## DDX46 – RNA helicase in Canis lupus

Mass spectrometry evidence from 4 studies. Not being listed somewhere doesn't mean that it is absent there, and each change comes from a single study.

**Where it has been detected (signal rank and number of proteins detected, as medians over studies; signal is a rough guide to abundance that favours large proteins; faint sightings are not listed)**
* endothelial colony-forming cells: rank 920 of 7200 (1 study)
* MDCK cells (Canis lupus familiaris with Influenza A virus): rank 680 of 1300 (1 study)
* SI-6 cells (Canis lupus familiaris with Influenza A virus): rank 710 of 1300 (1 study)
* mammary tumor: rank 1000 of 2000 (1 study)

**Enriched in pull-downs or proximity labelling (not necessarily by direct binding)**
* OSBP-TurboID vs wild-type cells without TurboID [streptavidin pull-downs from canine MDCK cells stably expressing OSBP-TurboID-HA vs streptavidin pull-downs from wild-type canine MDCK cells without TurboID]: 3.6-fold (n=3)